== PA3076, PET hydrolase-like domain-containing protein, Pseudomonas aeruginosa [Q9HZD2] ==

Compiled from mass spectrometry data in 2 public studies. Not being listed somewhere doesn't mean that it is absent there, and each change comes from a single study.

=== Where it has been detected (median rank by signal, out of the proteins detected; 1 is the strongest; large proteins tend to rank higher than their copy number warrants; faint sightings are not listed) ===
- cultured cells [#2600 of 3800 (1 study)]

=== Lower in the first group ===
- Pseudomonas aeruginosa cultured in LB medium to early stationary phase | oxaborole-resistant mutant 10 vs wild type | 2.2x (n=4)
- Pseudomonas aeruginosa cultured in LB medium to early stationary phase | oxaborole-resistant mutant 11 vs wild type | 1.7x (n=4)